== Pancreatic trypsin inhibitor (P00974) in Bos taurus ==

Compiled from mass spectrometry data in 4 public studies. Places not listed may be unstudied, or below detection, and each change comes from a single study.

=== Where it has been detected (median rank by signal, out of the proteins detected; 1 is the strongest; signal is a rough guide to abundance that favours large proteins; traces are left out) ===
• sperm	rank 710 of 1700 (1 study)
• kidney	rank 2900 of 5200 (1 study)

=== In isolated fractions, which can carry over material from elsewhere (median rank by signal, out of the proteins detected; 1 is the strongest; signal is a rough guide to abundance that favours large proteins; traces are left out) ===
• ovarian medulla, decellularized extracellular matrix	rank 63 of 2200 (1 study)
• oviduct, decellularized extracellular matrix	rank 150 of 2500 (1 study)
• ovarian cortex, decellularized extracellular matrix	rank 140 of 1900 (1 study)
• heart, mitochondria	rank 650 of 3500 (1 study)